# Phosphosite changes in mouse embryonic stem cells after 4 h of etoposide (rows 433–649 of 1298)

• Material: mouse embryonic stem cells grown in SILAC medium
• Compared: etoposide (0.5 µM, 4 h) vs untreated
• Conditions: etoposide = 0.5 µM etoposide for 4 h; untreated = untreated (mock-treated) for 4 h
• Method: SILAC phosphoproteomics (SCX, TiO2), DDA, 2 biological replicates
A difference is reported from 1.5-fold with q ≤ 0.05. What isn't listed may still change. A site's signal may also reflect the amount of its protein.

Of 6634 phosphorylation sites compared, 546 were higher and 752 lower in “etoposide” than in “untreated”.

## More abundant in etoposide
symbol	site	accession	protein	fold_change	replicates_agreeing	q
Ubxn7	S258	Q6P5G6	UBX domain-containing protein 7	2.2x	2/2	0.04
Slc2a1	T478	P17809	Solute carrier family 2, facilitated glucose transporter member 1	2.2x	2/2	0.04
Scaf1	S518	Q5U4C3	Splicing factor, arginine/serine-rich 19	2.2x	2/2	0.03
Immt	S387	Q8CAQ8	MICOS complex subunit Mic60	2.2x	2/2	0.03
H1-2	S2	P15864	Histone H1.2	2.2x	2/2	0.03
Shroom4	S687	Q1W617	Protein Shroom4	2.2x	2/2	0.04
Huwe1	S3761	Q7TMY8	E3 ubiquitin-protein ligase HUWE1	2.2x	2/2	0.03
Phka2	S729	Q8BWJ3	Phosphorylase b kinase regulatory subunit alpha, liver isoform	2.2x	2/2	0.03
Hcfc1	S411	Q61191	Host cell factor 1	2.1x	2/2	0.04
Stim1	S512	P70302	Stromal interaction molecule 1	2.1x	2/2	0.03
Brwd1	S1789	E9Q2N1	Bromodomain and WD repeat-containing protein 1	2.1x	2/2	0.03
Znf280c	S127	Q6P3Y5	Zinc finger protein 280C	2.1x	2/2	0.05
Kank2	S248	Q8BX02	KN motif and ankyrin repeat domain-containing protein 2	2.1x	2/2	0.04
Mcph1	T394	Q7TT79	Microcephalin	2.1x	2/2	0.03
Hspb1	S15	P14602	Heat shock protein beta-1	2.1x	2/2	0.03
Atf7	T51	Q8R0S1	Cyclic AMP-dependent transcription factor ATF-7	2.1x	2/2	0.03
Dpy30	S26	Q99LT0	Protein dpy-30 homolog	2.1x	2/2	0.03
Mre11	S2	Q61216	Double-strand break repair protein MRE11	2.1x	2/2	0.03
Pfkfb2	S469	P70265	6-phosphofructo-2-kinase/fructose-2,6-bisphosphatase 2	2.1x	2/2	0.05
Baiap2	S367	Q8BKX1	BAR/IMD domain-containing adapter protein 2	2.1x	2/2	0.03
Tsc2	S1365	Q61037	Tuberin	2.1x	2/2	0.04
Huwe1	S1368	Q7TMY8	E3 ubiquitin-protein ligase HUWE1	2.1x	2/2	0.03
Ube4b	S101	Q9ES00	Ubiquitin conjugation factor E4 B	2.1x	2/2	0.03
Nucks1	S113	Q80XU3	Nuclear ubiquitous casein and cyclin-dependent kinase substrate 1	2.1x	2/2	0.03
Fam89b	S28	Q9QUI1	Protein FAM89B	2.1x	2/2	0.03
Lphn2	S1256	A0A0G2JFV3	Latrophilin-2	2.1x	2/2	0.04
Mprip	T540	P97434	Myosin phosphatase Rho-interacting protein	2.1x	2/2	0.03
Fanci	S555	Q8K368	Fanconi anemia group I protein homolog	2.1x	2/2	0.03
Vcp	S3	Q01853	Transitional endoplasmic reticulum ATPase	2.1x	2/2	0.03
Srrm2	S2646	Q8BTI8	Serine/arginine repetitive matrix protein 2	2.1x	2/2	0.03
Frmd8	S440	Q3UFK8	FERM domain-containing protein 8	2.1x	2/2	0.03
Pnpla6	S405	Q3TRM4	Neuropathy target esterase	2x	2/2	0.03
Tnks1bp1	S1442	P58871	182 kDa tankyrase-1-binding protein	2x	2/2	0.03
Zfand6	S115	Q9DCH6	AN1-type zinc finger protein 6	2x	2/2	0.03
Arhgap22	S397	Q8BL80	Rho GTPase-activating protein 22	2x	2/2	0.03
Cfl1	S3	P18760	Cofilin-1	2x	2/2	0.03
Spg21	S304	Q9CQC8	Maspardin	2x	2/2	0.03
Fat1	S4475	F2Z4A3	FAT atypical cadherin 1	2x	2/2	0.03
Rplp2	S105	P99027	Large ribosomal subunit protein P2	2x	2/2	0.04
Map7	S183	O88735	Ensconsin	2x	2/2	0.03
Larp1	S824	Q6ZQ58	La-related protein 1	2x	2/2	0.03
Map1a	S981	Q9QYR6	Microtubule-associated protein 1A	2x	2/2	0.03
Med24	S860	Q99K74	Mediator of RNA polymerase II transcription subunit 24	2x	2/2	0.03
Ptpn14	S811	Q62130	Tyrosine-protein phosphatase non-receptor type 14	2x	2/2	0.03
Huwe1	S3117	Q7TMY8	E3 ubiquitin-protein ligase HUWE1	2x	2/2	0.03
Ptpru	S853	B1AUH1	Receptor-type tyrosine-protein phosphatase U	2x	2/2	0.03
Neil2	S67	Q6R2P8	Endonuclease 8-like 2	2x	2/2	0.03
Steap1	S28	Q9CWR7	STEAP1 protein	2x	2/2	0.03
Zfp280b	S129	Q505F4	Zinc finger protein 280B	2x	2/2	0.03
Arl14ep	S182	Q8BIX3	ARL14 effector protein	2x	2/2	0.05
Junb	S256	P09450	Transcription factor JunB	2x	2/2	0.03
Mdc1	T325	Q5PSV9	Mediator of DNA damage checkpoint protein 1	2x	2/2	0.05
Mdc1	S591	Q5PSV9	Mediator of DNA damage checkpoint protein 1	2x	2/2	0.03
Dmd	S3616	P11531	Dystrophin	2x	2/2	0.04
Map3k8	S141	Q07174	Mitogen-activated protein kinase kinase kinase 8	2x	2/2	0.04
Ctnna1	S44	P26231	Catenin alpha-1	1.9x	2/2	0.03
Marcksl1	S71	P28667	MARCKS-related protein	1.9x	2/2	0.04
Slc2a1	S465	P17809	Solute carrier family 2, facilitated glucose transporter member 1	1.9x	2/2	0.03
Taf7	S171	Q9R1C0	Transcription initiation factor TFIID subunit 7	1.9x	2/2	0.04
Usp4	S642	P35123	Ubiquitin carboxyl-terminal hydrolase	1.9x	2/2	0.04
Pak2	S152	Q8CIN4	Serine/threonine-protein kinase PAK 2	1.9x	2/2	0.03
Mcm5	S14	P49718	DNA replication licensing factor MCM5	1.9x	2/2	0.05
Rplp1	S104	P47955	Large ribosomal subunit protein P1	1.9x	2/2	0.03
Prrc2b	S415	Q7TPM1	Protein PRRC2B	1.9x	2/2	0.03
Hnrnpa1	S2	P49312	Heterogeneous nuclear ribonucleoprotein A1	1.9x	2/2	0.04
Arhgef40	S959	Q3UPH7	Rho guanine nucleotide exchange factor 40	1.9x	2/2	0.04
Vipas39	S103	Q8BGQ1	Spermatogenesis-defective protein 39 homolog	1.9x	2/2	0.03
Cgn	S134	P59242	Cingulin	1.9x	2/2	0.03
Ppfibp1	S560	Q8C8U0	Liprin-beta-1	1.9x	2/2	0.03
Med8	S82	Q9D7W5	Mediator of RNA polymerase II transcription subunit 8	1.9x	2/2	0.04
Akap12	S505	Q9WTQ5	A-kinase anchor protein 12	1.9x	2/2	0.03
Kif18a	S2	Q91WD7	Kinesin-like protein KIF18A	1.9x	2/2	0.04
Dmd	S3617	P11531	Dystrophin	1.9x	2/2	0.03
Jpt1	S87	P97825	Jupiter microtubule associated homolog 1	1.9x	2/2	0.04
Tp53bp1	S1213	P70399	TP53-binding protein 1	1.9x	2/2	0.03
Tp53bp1	T1211	P70399	TP53-binding protein 1	1.9x	2/2	0.03
Znf48	S12	Q3US17	Zinc finger protein 48	1.9x	2/2	0.03
Incenp	S251	Q9WU62	Inner centromere protein	1.9x	2/2	0.03
Plec	S4393	Q9QXS1	Plectin	1.9x	2/2	0.03
Bccip	S283	Q9CWI3	BRCA2 and CDKN1A-interacting protein	1.9x	2/2	0.04
Kmt2b	S784	O08550	Histone-lysine N-methyltransferase	1.9x	2/2	0.03
Etv5	S248	Q9CXC9	ETS translocation variant 5	1.9x	2/2	0.04
Map4k4	S846	P97820	Mitogen-activated protein kinase kinase kinase kinase 4	1.9x	2/2	0.04
Osbpl11	S179	Q8CI95	Oxysterol-binding protein	1.9x	2/2	0.03
Ap3b2	S272	A0A140LHP9	AP-3 complex subunit beta-2	1.9x	2/2	0.03
Ahdc1	S825	Q6PAL7	Transcription factor Gibbin	1.9x	2/2	0.04
Prpf31	S450	Q8CCF0	U4/U6 small nuclear ribonucleoprotein Prp31	1.9x	2/2	0.04
Shroom3	S663	Q9QXN0	Protein Shroom3	1.9x	2/2	0.03
Cdc20	S86	Q9JJ66	Cell division cycle protein 20 homolog	1.9x	2/2	0.05
Snrpf	S2	P62307	Small nuclear ribonucleoprotein F	1.9x	2/2	0.03
Leo1	S280	Q5XJE5	RNA polymerase-associated protein LEO1	1.9x	2/2	0.03
Rnf169	S326	E9Q7F2	E3 ubiquitin-protein ligase RNF169	1.8x	2/2	0.04
Hspb1	S86	P14602	Heat shock protein beta-1	1.8x	2/2	0.03
Tssc4	S316	Q9JHE7	U5 small nuclear ribonucleoprotein TSSC4	1.8x	2/2	0.03
Eed	S2	Q921E6	Polycomb protein EED	1.8x	2/2	0.04
Gsk3b	S9	Q9WV60	Glycogen synthase kinase-3 beta	1.8x	2/2	0.03
Mllt4	T1315	E9Q852	Afadin	1.8x	2/2	0.03
Traf4	S426	Q61382	TNF receptor-associated factor 4	1.8x	2/2	0.03
Hbs1l	S150	Q69ZS7	HBS1-like protein	1.8x	2/2	0.05
Smarcad1	S151	Q04692	SWI/SNF-related matrix-associated actin-dependent regulator of chromatin subfamily A containing DEAD/H box 1	1.8x	2/2	0.03
Rsrp1	S17	Q3UC65	Arginine/serine-rich protein 1	1.8x	2/2	0.03
Zwint	S216	Q9CQU5	Outer kinetochore KNL1 complex subunit ZWINT	1.8x	2/2	0.03
Itpr3	S934	P70227	Inositol 1,4,5-trisphosphate-gated calcium channel ITPR3	1.8x	2/2	0.03
Zfp36	S178	P22893	Tristetraprolin	1.8x	2/2	0.03
Huwe1	S1370	Q7TMY8	E3 ubiquitin-protein ligase HUWE1	1.8x	2/2	0.03
Clspn	S424	Q80YR7	Claspin	1.8x	2/2	0.03
Trak2	S888	Q6P9N8	Trafficking protein, kinesin binding 2	1.8x	2/2	0.03
H1-3	S2	P43277	Histone H1.3	1.8x	2/2	0.03

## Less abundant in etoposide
gene	site	protein_id	name	fold_change	replicates_agreeing	q
Prr5	S11	Q812A5	Proline-rich protein 5	3x	2/2	0.03
Mybbp1a	T1232	Q7TPV4	Myb-binding protein 1A	3x	2/2	0.03
Slain2	S147	Q8CI08	SLAIN motif-containing protein 2	3x	2/2	0.03
Ahdc1	S1449	Q6PAL7	Transcription factor Gibbin	3x	2/2	0.03
Nono	T452	Q99K48	Non-POU domain-containing octamer-binding protein	3x	2/2	0.03
Kdm2a	S394	P59997	Lysine-specific demethylase 2A	3x	2/2	0.03
Tp53bp1	S1615	P70399	TP53-binding protein 1	3x	2/2	0.03
Cep131	S144	Q62036	Centrosomal protein of 131 kDa	3x	2/2	0.03
Ajuba	S246	Q91XC0	LIM domain-containing protein ajuba	3x	2/2	0.03
Cacul1	S366	Q8R0X2	CDK2-associated and cullin domain-containing protein 1	3x	2/2	0.03
H1-3	T18	P43277	Histone H1.3	2.9x	2/2	0.03
Sall4	S773	Q8BX22	Sal-like protein 4	2.9x	2/2	0.03
Tmpo	S368	Q61033	Lamina-associated polypeptide 2, isoforms alpha/zeta	2.9x	2/2	0.04
Pom121	S244	Q8K3Z9	Nuclear envelope pore membrane protein POM 121	2.9x	2/2	0.03
Exosc9	S306	Q9JHI7	Exosome complex component RRP45	2.9x	2/2	0.03
Mycn	T58	P03966	N-myc proto-oncogene protein	2.9x	2/2	0.03
Pdcd11	S7	Q6NS46	Protein RRP5 homolog	2.9x	2/2	0.03
Pus7	S657	Q91VU7	Pseudouridylate synthase 7 homolog	2.9x	2/2	0.03
Acaca	S5	Q5SWU9	Acetyl-CoA carboxylase 1	2.9x	2/2	0.03
Paip2b	S23	Q91W45	Polyadenylate-binding protein-interacting protein 2B	2.9x	2/2	0.03
Arhgap39	S362	P59281	Rho GTPase-activating protein 39	2.9x	2/2	0.03
Flna	S16	Q8BTM8	Filamin-A	2.9x	2/2	0.04
Atad2b	T1092	E9Q166	ATPase family, AAA domain containing 2B	2.9x	2/2	0.03
Mki67	S2425	E9PVX6	Proliferation marker protein Ki-67	2.9x	2/2	0.03
Aimp1	S107	P31230	Aminoacyl tRNA synthase complex-interacting multifunctional protein 1	2.8x	2/2	0.03
Irf3	S123	P70671	Interferon regulatory factor 3	2.8x	2/2	0.04
Flnb	S983	Q80X90	Filamin-B	2.8x	2/2	0.04
Nup153	S258	E9Q3G8	Nuclear pore complex protein Nup153	2.8x	2/2	0.03
Ung	S57	P97931	Uracil-DNA glycosylase	2.8x	2/2	0.03
Myc	T73	P01108	Myc proto-oncogene protein	2.8x	2/2	0.03
Zfand2b	S163	Q91X58	AN1-type zinc finger protein 2B	2.8x	2/2	0.03
Lmnb1	S24	P14733	Lamin-B1	2.8x	2/2	0.03
Incenp	T59	Q9WU62	Inner centromere protein	2.8x	2/2	0.03
Incenp	S867	Q9WU62	Inner centromere protein	2.8x	2/2	0.03
Haus6	S505	Q6NV99	HAUS augmin-like complex, subunit 6	2.7x	2/2	0.04
Palb2	S468	Q3U0P1	Partner and localizer of BRCA2	2.7x	2/2	0.03
Cep68	S171	Q8C0D9	Centrosomal protein of 68 kDa	2.7x	2/2	0.03
Ppp6r1	S745	Q7TSI3	Serine/threonine-protein phosphatase 6 regulatory subunit 1	2.7x	2/2	0.03
Psip1	S441	Q99JF8	PC4 and SFRS1-interacting protein	2.7x	2/2	0.03
Lmnb1	S285	P14733	Lamin-B1	2.7x	2/2	0.03
Mycn	S62	P03966	N-myc proto-oncogene protein	2.7x	2/2	0.03
Myc	S77	P01108	Myc proto-oncogene protein	2.7x	2/2	0.03
Taf9	S196	Q8VI33	Transcription initiation factor TFIID subunit 9	2.7x	2/2	0.03
Nup153	S1450	E9Q3G8	Nuclear pore complex protein Nup153	2.7x	2/2	0.03
Prrc2a	T1349	Q7TSC1	Protein PRRC2A	2.7x	2/2	0.04
Zdhhc5	S621	Q8VDZ4	Palmitoyltransferase ZDHHC5	2.7x	2/2	0.03
Arfgap3	S241	Q9D8S3	ADP-ribosylation factor GTPase-activating protein 3	2.7x	2/2	0.03
Supt20h	S296	Q7TT00	Transcription factor SPT20 homolog	2.7x	2/2	0.03
Cdkn2aip	S234	Q8BI72	CDKN2A-interacting protein	2.7x	2/2	0.03
Raly	S2	Q64012	RNA-binding protein Raly	2.6x	2/2	0.04
Rest	S672	Q8VIG1	RE1-silencing transcription factor	2.6x	2/2	0.03
Wiz	S1112	O88286	Protein Wiz	2.6x	2/2	0.03
Rif1	S1855	Q6PR54	Telomere-associated protein RIF1	2.6x	2/2	0.03
Rrp1b	S528	Q91YK2	Ribosomal RNA processing protein 1 homolog B	2.6x	2/2	0.03
Ajuba	S321	Q91XC0	LIM domain-containing protein ajuba	2.6x	2/2	0.03
Eif2s2	S13	Q99L45	Eukaryotic translation initiation factor 2 subunit 2	2.6x	2/2	0.05
Gtse1	S73	Q8R080	G2 and S phase-expressed protein 1	2.6x	2/2	0.03
Macf1	T7176	E9QA63	Microtubule-actin cross-linking factor 1	2.6x	2/2	0.03
Sox11	S289	Q7M6Y2	Transcription factor SOX-11	2.6x	2/2	0.05
Ncl	S492	P09405	Nucleolin	2.6x	2/2	0.05
Gm6710	S70	A2ART0	Predicted gene 14391	2.6x	2/2	0.03
Strn4	S167	P58404	Striatin-4	2.6x	2/2	0.04
Tp53bp1	S763	P70399	TP53-binding protein 1	2.6x	2/2	0.03
Phip	S1476	Q8VDD9	PH-interacting protein	2.6x	2/2	0.03
Scrib	T1353	Q80U72	Protein scribble homolog	2.6x	2/2	0.04
Map7	S254	O88735	Ensconsin	2.6x	2/2	0.03
Fbxo42	T378	Q6PDJ6	F-box only protein 42	2.6x	2/2	0.03
Trim71	S174	Q1PSW8	E3 ubiquitin-protein ligase TRIM71	2.6x	2/2	0.03
Irs1	S3	P35569	Insulin receptor substrate 1	2.6x	2/2	0.03
Tpx2	S645	A2APB8	Targeting protein for Xklp2	2.5x	2/2	0.03
Spata5	S18	A0A0G2JFY0	Spermatogenesis-associated protein 5	2.5x	2/2	0.04
Camsap2	S647	Q8C1B1	Calmodulin-regulated spectrin-associated protein 2	2.5x	2/2	0.03
Pbrm1	S636	Q8BSQ9	Protein polybromo-1	2.5x	2/2	0.03
Srrm2	T2421	Q8BTI8	Serine/arginine repetitive matrix protein 2	2.5x	2/2	0.03
Clspn	S46	Q80YR7	Claspin	2.5x	2/2	0.03
Mtrex	S83	Q9CZU3	Exosome RNA helicase MTR4	2.5x	2/2	0.03
Prrc2b	S762	Q7TPM1	Protein PRRC2B	2.5x	2/2	0.03
Cdca5	S222	Q9CPY3	Sororin	2.5x	2/2	0.03
Dennd2b	S330	Q924W7	DENN domain-containing protein 2B	2.5x	2/2	0.03
Fyttd1	T14	Q91Z49	UAP56-interacting factor	2.5x	2/2	0.03
Hdac4	S562	Q6NZM9	Histone deacetylase 4	2.5x	2/2	0.03
Fam169a	T320	Q5XG69	Soluble lamin-associated protein of 75 kDa	2.5x	2/2	0.03
Sirt6	S10	P59941	NAD-dependent protein deacylase sirtuin-6	2.5x	2/2	0.03
Mis18bp1	T900	Q80WQ8	Mis18-binding protein 1	2.5x	2/2	0.04
Tagln2	S7	Q9WVA4	Transgelin-2	2.5x	2/2	0.03
Ect2	S397	Q07139	Protein ECT2	2.5x	2/2	0.03
Dsn1	S344	Q9CYC5	Kinetochore-associated protein DSN1 homolog	2.5x	2/2	0.03
Tcof1	T324	O08784	Treacle protein	2.5x	2/2	0.03
Spata5	S278	A0A0G2JFY0	Spermatogenesis-associated protein 5	2.5x	2/2	0.03
Tom1	T211	O88746	Target of Myb1 membrane trafficking protein	2.4x	2/2	0.03
Pacs1	S428	Q8K212	Phosphofurin acidic cluster sorting protein 1	2.4x	2/2	0.03
Lmnb2	S15	P21619	Lamin-B2	2.4x	2/2	0.03
Fip1l1	S235	Q9D824	Pre-mRNA 3'-end-processing factor FIP1	2.4x	2/2	0.03
Plekha5	S613	E9Q6H8	Pleckstrin homology domain containing, family A member 5	2.4x	2/2	0.03
Bin2	S380	D3Z6Q9	Bridging integrator 2	2.4x	2/2	0.03
Ahctf1	S2198	Q8CJF7	Protein ELYS	2.4x	2/2	0.03
Ccdc86	S283	Q9JJ89	Coiled-coil domain-containing protein 86	2.4x	2/2	0.04
Dmtn	S11	Q9WV69	Dematin	2.4x	2/2	0.04
Prrc2c	T2625	Q3TLH4	Protein PRRC2C	2.4x	2/2	0.03
Fermt2	S666	Q8CIB5	Fermitin family homolog 2	2.4x	2/2	0.03
Rps6	S6	P62754	Small ribosomal subunit protein eS6	2.4x	2/2	0.03
Cfdp1	S203	O88271	Craniofacial development protein 1	2.4x	2/2	0.03
Ahctf1	S1792	Q8CJF7	Protein ELYS	2.4x	2/2	0.03
Klf5	S340	Q9Z0Z7	Krueppel-like factor 5	2.4x	2/2	0.03
Dido1	S806	Q8C9B9	Death-inducer obliterator 1	2.4x	2/2	0.04
Nup188	T1515	Q6ZQH8	Nucleoporin NUP188	2.4x	2/2	0.03
Git1	S580	Q68FF6	ARF GTPase-activating protein GIT1	2.4x	2/2	0.03
Skt	Y244	A2AQ25	Sickle tail protein	2.4x	2/2	0.03
Nup153	S527	E9Q3G8	Nuclear pore complex protein Nup153	2.4x	2/2	0.03